**Alpha-actinin-1 (I79_004057), Cricetulus griseus [G3H1K9]**

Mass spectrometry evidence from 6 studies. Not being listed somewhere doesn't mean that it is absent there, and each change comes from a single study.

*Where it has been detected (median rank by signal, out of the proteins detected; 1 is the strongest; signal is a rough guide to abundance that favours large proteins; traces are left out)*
CHO-K1GS cells [rank 41 of 4700 (1 study)]
CHO-K1 cells [rank 110 of 3700 (4 studies, 22 to 210)]

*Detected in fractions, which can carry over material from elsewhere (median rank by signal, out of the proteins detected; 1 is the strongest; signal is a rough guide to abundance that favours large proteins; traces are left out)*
CHO cells, subcellular fractions pooled [rank 140 of 4600 (1 study)]
CHO cells, culture medium [rank 90 of 1400 (1 study)]